== Serum phospholipids in chow-fed C57BL/6 mice given deoxycholic acid in drinking water ==

Male C57BL/6 mice on standard chow drank water with or without deoxycholic acid for nine months. Deoxycholic acid is a secondary bile acid made by gut bacteria and was used here to mimic bile reflux. Serum phosphatidylinositols, phosphatidylethanolamines, phosphatidylglycerols and sphingoid-base phosphates were measured by targeted LC-MS/MS.

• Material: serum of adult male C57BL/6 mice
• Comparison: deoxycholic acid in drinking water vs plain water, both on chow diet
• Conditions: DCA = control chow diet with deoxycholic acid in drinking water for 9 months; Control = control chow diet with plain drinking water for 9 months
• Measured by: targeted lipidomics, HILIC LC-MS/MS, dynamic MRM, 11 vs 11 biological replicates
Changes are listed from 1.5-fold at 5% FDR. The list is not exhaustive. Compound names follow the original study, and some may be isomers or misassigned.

Of 89 compounds tested, 10 were higher and 2 lower in “DCA” than in “Control”.

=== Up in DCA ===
PI 32:3: 2.8x, 11/11 agree; PI 32:2: 2.5x, 11/11 agree; PG 18:1/18:1: 2.5x, 11/11 agree; PG 16:1_16:0: 2.2x, 10/11 agree; SPBP 18:0;O2: 1.9x, 11/11 agree; PI 34:1: 1.8x, 11/11 agree; PI P-34:1: 1.8x, 11/11 agree; PI 38:6: 1.8x, 11/11 agree; PI 34:3: 1.6x, 11/11 agree; PI 34:0: 1.6x, 11/11 agree.

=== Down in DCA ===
PG 20:4_16:1: 2.5x, 11/11 agree; PG 18:2_18:0: 1.5x, 11/11 agree.

Most of the increases are phosphatidylinositols, mainly short or highly unsaturated species such as PI 32:3, 32:2 and 34:3. Two phosphatidylglycerols, PG 18:1/18:1 and PG 16:1_16:0, are also higher. The two decreases are also phosphatidylglycerols.